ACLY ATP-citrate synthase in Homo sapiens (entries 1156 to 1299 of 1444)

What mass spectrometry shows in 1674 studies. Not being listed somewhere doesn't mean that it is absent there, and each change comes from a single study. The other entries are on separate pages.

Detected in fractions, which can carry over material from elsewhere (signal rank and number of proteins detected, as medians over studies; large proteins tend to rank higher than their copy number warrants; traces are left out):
• HEK293 cells, mitochondria; no. 690 of 3100 (6 studies, 250 to 1500)
• brain white matter, myelin; no. 840 of 4600 (1 study)
• amniotic fluid, extracellular vesicles; no. 800 of 4100 (2 studies, 660 to 940)
• MDS-L cells, nucleus; no. 620 of 2400 (1 study)
• cerebral cortex, microvessels; no. 1000 of 6100 (1 study)
• IMR-5 cells, plasma membrane; no. 870 of 4500 (1 study)
• SUP-B15 cells, cell surface; no. 650 of 2300 (1 study)
• ARH-77 cells, cell surface; no. 680 of 2500 (1 study)
• NBL-S cells, plasma membrane; no. 950 of 4800 (1 study)
• glioblastoma cells, mitochondria-associated membranes; no. 1200 of 7500 (1 study)
• lung, soluble fraction; no. 660 of 2300 (1 study)
• hippocampus, RIPA buffer extract; no. 910 of 4200 (1 study)
• K562 cells, lysosomes; no. 880 of 3700 (1 study)
• U2OS cells, mitochondria-enriched membranes; no. 890 of 3900 (1 study)
• RS4;11 cells, cell surface; no. 740 of 2600 (1 study)
• Kelly cells, plasma membrane; no. 840 of 3400 (1 study)
• SH-SY5Y cells, plasma membrane; no. 990 of 4600 (1 study)
• BxPC-3 cells, culture medium; no. 740 of 2600 (1 study)
• iPSC-derived astrocytes, culture medium; no. 830 of 3100 (1 study)
• MM.1S cells, cell surface; no. 810 of 2900 (1 study)
• retina, lysis buffer extract; no. 1100 of 4400 (1 study)
• MDA-MB-231 cells, membranes; no. 1000 of 4300 (1 study)
• Huh7 cells, nucleus; no. 1100 of 4200 (1 study)
• neuroblastoma xenograft, plasma membrane; no. 1200 of 4300 (1 study)
• liver, microsomes; no. 1100 of 3800 (1 study)
• hippocampus, lysis buffer extract; no. 1300 of 4300 (1 study)

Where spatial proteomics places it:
• dense cytosol; MRC-5 cells, fibroblasts
• cytoplasm; MRC-5 cells, fibroblasts, HCT116 cells

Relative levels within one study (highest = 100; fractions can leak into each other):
• biliary tract cancer cell lines 100, kidney cancer cell lines 75, pleura cancer cell lines 67, haematopoietic and lymphoid cancer cell lines 50, down to esophagus cancer cell lines 22
• PC-3 cells 100, RERF-LC-KJ cells 63, ABC-1 cells 20
• HBMEC/ciB cells plasma membrane 100, HBMEC/ciB cells crude membranes 87, hCMEC/D3 cells plasma membrane 35, hCMEC/D3 cells crude membranes 34
• SK-BR-3 cells 100, LCC2 cells 67, BT-549 cells 53, HCC1954 cells 50, down to HCC70 cells 41
• liver sinusoidal endothelial cells 100, hepatic stellate cells 86, Kupffer cells 40, hepatocytes 5
• induced pluripotent stem cells 100, HT-29 cells 65, RKO cells 49
• A-498 cells 100, ACHN cells 99, Caki-1 cells 60, Caki-2 cells 51, down to ECRF24 cells 39
• SUP-B15 cells cell surface 100, RS4;11 cells cell surface 94, BV-173 cells cell surface 84, SEM cells cell surface 76, down to BEL-1 cells cell surface 35
• THP-1 cells 100, ME-1 cells 97, SET-2 cells 91, MV4-11 cells 91, down to NB4 cells 43
• COR-L24 cells 100, TT cells 67, KYSE-270 cells 42, SU.86.86 cells 21
• foreskin fibroblasts 100, 2102Ep cells 66, embryonic stem cells 37
• lung alveoli 100, mature scar 38, fibroblastic foci 31
• SK-BR-3 cells membranes 100, PNT2 cells membranes 95, Caco-2 cells membranes 9
• HEK293T cells 100, SK-N-AS cells 99, Jurkat cells 72, CAL-33 cells 39
• stromal vascular fraction 100, white adipose tissue 91, adipocytes 35
• HLF cells 100, SNU-182 cells 74, Huh7 cells 53, Hep3B cells 51, down to SNU-387 cells 23
• Jurkat cells 100, NCI-H2030 cells 95, MCF7 cells 87, A431 cells 71, down to LPS141 cells 41
• H929 cells extracellular vesicles 100, MM.1S cells extracellular vesicles 46, U266 cells extracellular vesicles 36
• HPAC cells 100, MIA PaCa-2 cells 86, Panc 10.05 cells 77, SW1990 cells 74, down to PANC-1 cells 34
• A549 cells 100, HepG2 cells 66, Jurkat cells 54, HEK293 cells 39, down to RKO cells 22
• HLF cells 100, SNU-182 cells 74, Huh7 cells 54, Hep3B cells 51, down to SNU-387 cells 22
• JHOC-5 cells 100, SK-OV-3 cells 77, A2780 cells 76, IGROV1 cells 70, down to OVSAHO cells 19
• red blood cells 100, reticulocytes 70, bone marrow reticulocytes 47
• gastric tumor tissue 100, gastric tumor tissue immune cells 76, gastric tumor stroma 48
• fractions of neural stem cells: cytosol 100, whole 87, nucleus 22
• fractions of HEK293T cells: whole 100, microsomes 85, REEP5-positive ER membrane vesicles 52
• fractions of MDA-MB-231 cells: small extracellular vesicles 100, blebbisomes 83, motile vesicles 63, large extracellular vesicles 48

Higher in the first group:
• human 22Rv1 prostate cancer cells; PeS-9 (4 µM, 48 h) vs DMSO vehicle: 2-fold (n=3)
• human 22Rv1 prostate cancer cells vs human RWPE-1 benign prostate epithelial cells; 22Rv1 prostate cancer cells vs benign RWPE-1 cells, both in MEM: 2-fold (n=3)
• adrenal gland tissue from children; adrenocortical tumour vs normal adrenal tissue: 2.1-fold (n=32)
• surgically resected breast tissue from patients with triple-negative breast cancer; triple-negative breast tumor vs matched adjacent non-tumor tissue: 2-fold (n=9)
• human Calu-3 cells; SARS-CoV-2 infection (24 h) vs mock: 1.5-fold (n=3)
• cerebrospinal fluid from human donors; 0.1% blood spike-in vs no blood: 24-fold (n=4)
• cerebrospinal fluid from human donors; 1% blood spike-in vs no blood: 650-fold (n=4)
• primary human intrahepatic cholangiocytes grown in culture; 1 µM Compound X (18 h) vs DMSO vehicle: 1.6-fold (n=3)
• primary human intrahepatic cholangiocytes grown in culture; 3 µM Compound X (18 h) vs DMSO vehicle: 1.7-fold (n=3)
• extracellular vesicles isolated from the interstitium of human colon tissue; colon tumour vs non-tumour mucosa: 1.6-fold (n=10)
• differentiated epithelial cells of human colon organoids grown in vitro vs stem cells of human colon organoids grown in vitro; differentiated cells vs stem cells: 1.7-fold (n=3)
• colorectal adenocarcinoma tissue of colorectal cancer patients vs colonic mucosa of colorectal cancer patients; colorectal adenocarcinoma vs matched benign colonic mucosa: 1.7-fold (n=15)
• primary human coronary artery endothelial cells cultured for 7 days; 1% O2 vs 20% O2 for 7 days: 1.6-fold (n=5)
• adipocytes differentiated in culture from stromal vascular fraction cells of human subcutaneous adipose tissue; rosiglitazone vs solvent control: 9.5-fold (n=7)
• pan-cytokeratin-positive keratinocytes laser-microdissected from FFPE skin biopsies of people; toxic epidermal necrolysis vs healthy skin: 1.9-fold (n=5)
• human HCC827 lung adenocarcinoma cells; gefitinib-resistant HCC827/GR vs parental HCC827: 2.3-fold (n=3)
• human HCCLM3 hepatocellular carcinoma cells; TGFB1 (10 ng/mL, 48 h) vs untreated: 1.6-fold (n=3)
• human HCT116 colorectal cancer cells; CSC-enriched spheroids in serum-free 3D culture vs adherent parental cells in serum-containing medium: 1.6-fold (n=3)
• crude chromatin fraction of human HEK293 cells; heat shock vs control: 1.9-fold (n=3)
• crude chromatin fraction of human HEK293 cells; heat shock followed by recovery vs control: 1.6-fold (n=3)
• urea-soluble insoluble fraction of human HEK293 cells transfected with huntingtin exon 1 constructs; Httex1 72Q-GFP vs GFP alone: 2.8-fold (n=3)
• mitochondria isolated from human HEK293 cells; GTPBP8 knockout vs wild type: 2.4-fold (n=3)
• human HEK293T cells; MG132 vs DMSO in cysteine-free medium: 2.7-fold (n=4)
• human HEK293T cells; MLN4924 vs DMSO in cysteine-free medium: 2.1-fold (n=4)
• CD34-positive hematopoietic stem cells from mobilized peripheral blood of healthy donors, expanded in vitro; 14 days on 2D polystyrene vs day 0: 1.5-fold (n=4)
• CD34-positive hematopoietic stem cells from mobilized peripheral blood of healthy donors, expanded in vitro; 14 days on 3D PDMS scaffolds vs day 0: 1.6-fold (n=4)
• 3D spheroids of primary human hepatocytes; serum-free substitute vs fetal bovine serum at seeding, 2 weeks culture: 1.5-fold (n=4)
• human HT-1080 fibrosarcoma cells; miR-940 overexpression vs control pre-miR transfection: 1.5-fold (n=4)
• proliferative early-passage human IMR90 lung fibroblasts; serum starvation (0.01% FBS, 1 day) vs complete medium: 2.6-fold (n=3)
• H9 human embryonic stem cells differentiating into induced neurons by NGN2 induction; day 2 vs day 0 of neuronal differentiation: 1.4-fold (n=2)
• laser-microdissected inner epidermis (excluding stratum corneum) of human skin biopsies; lesional vs non-lesional skin of psoriasis patients: 2.1-fold (n=8)
• laser-microdissected inner epidermis (excluding stratum corneum) of human skin biopsies; lesional psoriasis skin vs healthy control skin: 2.2-fold (n=8)
• small extracellular vesicles from the supernatant of human iPSC-derived astrocytes; JC polyomavirus infection (day 14) vs mock infection: 1.8-fold (n=4)
• small extracellular vesicles from the supernatant of human iPSC-derived astrocytes; JC polyomavirus infection (day 21) vs mock infection: 2.4-fold (n=4)
• small extracellular vesicles from the supernatant of human iPSC-derived astrocytes; JC polyomavirus infection (day 28) vs mock infection: 2.5-fold (n=4)
• small extracellular vesicles from the supernatant of human iPSC-derived astrocytes; TNFα and IL-1β stimulation (14 days) vs unstimulated: 1.9-fold (n=5)
• human iPSC-derived endothelial cells vs human induced pluripotent stem cells; iPSC-derived endothelial cells (day 21) vs undifferentiated iPSCs: 2.2-fold (n=3)
• lysosomes isolated by Lyso-IP from human K562 CRISPRi cells (total lysosomal extract); ATP6V1E1 knockdown vs non-targeting control: 2.3-fold (n=3)
• liver tissue from patients with hepatocellular carcinoma; hepatocellular carcinoma tumor vs adjacent non-tumor tissue: 1.9-fold (n=124)
• fresh-frozen tumour tissue from patients with liver or bile duct cancers; hepatocellular carcinoma vs intrahepatic cholangiocarcinoma on normal liver: 1.9-fold (n=6)
• liver tissue of hepatocellular carcinoma patients; hepatocellular carcinoma tumor vs matched adjacent non-tumor tissue: 2.2-fold (n=8)
• human LNCaP prostate cancer cells vs human RWPE-1 benign prostate epithelial cells; LNCaP prostate cancer cells vs benign RWPE-1 cells, both in MEM: 1.7-fold (n=3)
• human LNCaP cells grown in charcoal-stripped serum medium; 10 nM R1881 vs ethanol vehicle: 1.6-fold (n=3)
• human MCF7 breast cancer cells; long-term estrogen-deprived (LTED) vs parental, both serum-starved and unstimulated: 2.7-fold (n=3)
• human MCF7 breast cancer cells; long-term estrogen-deprived (LTED) cells in their own estrogen-free medium vs parental cells in normal medium: 2.3-fold (n=3)
• human MCF7 breast cancer cells; tamoxifen-resistant (TAMR) cells with 4-hydroxytamoxifen vs parental cells in normal medium: 1.6-fold (n=3)
• human MCF7 breast cancer cells; long-term estrogen deprivation vs parental regular medium: 2.4-fold (n=3)
• human MDA-MB-231 breast cancer cells; palbociclib (7 days) vs DMSO, in serum-containing medium: 2.5-fold (n=2)
• human MDA-MB-231 breast cancer cells; palbociclib (7 days) vs DMSO, serum-free medium for the last 24 h: 2.4-fold (n=3)
• serum-free culture medium of human MDA-MB-231 breast cancer cells; palbociclib (7 days) vs DMSO: 2.1-fold (n=3)
• primary human myotubes differentiated in culture from skeletal muscle myoblasts in serum-free medium; IGF1 supplementation vs none, day 3 of differentiation: 1.7-fold (n=4)
• primary human myotubes differentiated in culture from skeletal muscle myoblasts in serum-free medium; IGF1 supplementation vs none, day 5 of differentiation: 1.9-fold (n=4)
• primary human myotubes differentiated in culture from skeletal muscle myoblasts in serum-free medium; IGF1 supplementation vs none, day 9 of differentiation: 1.5-fold (n=4)
• primary human myotubes differentiated in culture from skeletal muscle myoblasts in serum-free medium; day 10 vs day 1 of differentiation, without IGF1: 1.6-fold (n=4)
• primary human myotubes differentiated in culture from skeletal muscle myoblasts in serum-free medium; day 10 vs day 1 of differentiation, with IGF1: 2.3-fold (n=4)
• human NCI-H2030 lung cancer cells; CDS2 knockout vs control sgRNA: 1.8-fold (n=4)
• human OE33 oesophageal adenocarcinoma cells; radioresistant OE33R vs parental radiosensitive OE33P: 1.5-fold (n=4)
• human OMM2.5 uveal melanoma cells expressing Cas9 with a doxycycline-inducible CDS2 sgRNA; doxycycline-induced CDS2 knockout vs DMSO vehicle: 1.6-fold (n=3)
• human PANC-1 pancreatic cancer cells; RMC-7977 (168 h) vs DMSO: 1.6-fold (n=3)
• human pancreatic ductal adenocarcinoma cells; JWJ-01-306 (5 days) vs DMSO: 1.7-fold (n=3)
• human pancreatic ductal adenocarcinoma cells; sotorasib plus JWJ-01-306 vs sotorasib alone (5 days): 1.8-fold (n=3)
• pancreatic cells differentiated in vitro from human embryonic stem cell line HUES8; day 59 duct-like organoids vs day 13 pancreatic progenitors: 1.8-fold (n=3)
• human PaTu-8902 pancreatic cancer cells; 5 uM brequinar (7 days) vs DMSO: 1.8-fold (n=3)
• human induced pluripotent stem cell-derived retinal pigment epithelium monolayers; 48 h after enzymatic dissociation vs undissociated monolayer: 2-fold (n=3)
• human RPE1 cells arrested in G1 with palbociclib; palbociclib alone (enlarged) vs palbociclib plus Torin1 for 6 days: 1.5-fold (n=3)
• human RPE1 cells arrested in G1 with palbociclib; enlarged cells vs contact-inhibited cells, both in palbociclib for 6 days: 1.6-fold (n=3)
• full-thickness skin biopsies from leg wounds of healthy older adults; 2 days after wounding vs 1 day after wounding: 1.6-fold (n=14)
• full-thickness skin biopsies from leg wounds of healthy older adults; 7 days after wounding vs 1 day after wounding: 2-fold (n=14)
• human SK-MEL-2 melanoma cells; CDS2 knockout vs control sgRNA: 1.7-fold (n=4)
• sonicate fluid from arthroplasty components removed at revision surgery from people; periprosthetic joint infection vs non-infectious arthroplasty failure: 2-fold (n=24)
• human naive pluripotent stem cells differentiated in 2D culture toward trophectoderm; 2% DMSO vs N2B27 medium without DMSO: 1.6-fold
• chromatin fraction of human U2OS cells; H2O2 (5 min) vs untreated: 2.4-fold (n=4)
• human VCaP prostate cancer cells after 2 days in hormone-deprived medium; 1 nM R1881 for 28 h vs DMSO: 1.9-fold (n=3)

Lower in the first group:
• primary human brain astrocytes cultured from healthy cortical tissue; HIV-1 and SARS-CoV-2 co-infection vs mock: 1.5-fold (n=3)
• primary B cells isolated from human peripheral blood and cultured; EBV infection (28 days) vs uninfected: 1.4-fold (n=3)
• human cerebral organoids derived from stem cells; day 25 vs day 0 of differentiation: 1.9-fold (n=4)
• human cerebral organoids derived from stem cells; day 43 vs day 0 of differentiation: 1.6-fold (n=4)
• human cerebral organoids derived from stem cells; day 70 vs day 0 of differentiation: 1.7-fold (n=4)
• human cerebral organoids derived from stem cells; day 120 vs day 0 of differentiation: 1.8-fold (n=4)
• colorectal cancer patient-derived organoid cells expanded in culture; interferon gamma (600 ng/ml, 48 h) vs DMSO vehicle control: 1.4-fold (n=3)
• conditioned basal media from primary human coronary artery smooth muscle cells; L37AY40A mutant anastellin (30 µM, 24 h) vs untreated: 1.8-fold (n=3)
• 10-week cortical organoids differentiated from human induced pluripotent stem cells vs human induced pluripotent stem cells (UCLiOO017-A-1 line); cortical organoids (IDMA medium) vs undifferentiated iPSCs: 1.7-fold (n=3)
• 10-week cortical organoids differentiated from human induced pluripotent stem cells vs human induced pluripotent stem cells (UCLiOO017-A-1 line); cortical organoids (BrainPhys medium) vs undifferentiated iPSCs: 2.5-fold (n=3)
• human neural stem cells differentiated in culture for 14 days vs human neural stem cells in culture; 14 days of differentiation (PBS) vs undifferentiated: 1.7-fold (n=3)
• human neocortex-derived neuroepithelial stem cell cultures; 30 days of differentiation vs undifferentiated stem cells: 7.6-fold (n=3)
• human neocortex-derived neuroepithelial stem cell cultures; 60 days of differentiation vs undifferentiated stem cells: 8.3-fold (n=3)
• human neocortex-derived neuroepithelial stem cell cultures; 90 days of differentiation vs undifferentiated stem cells: 7.1-fold (n=3)
• human neocortex-derived neuroepithelial stem cell cultures; 120 days of differentiation vs undifferentiated stem cells: 8.4-fold (n=2)
• embryoid bodies differentiated from human hi12 iPSCs vs human hi12 induced pluripotent stem cells; embryoid bodies vs iPSCs: 1.7-fold (n=3)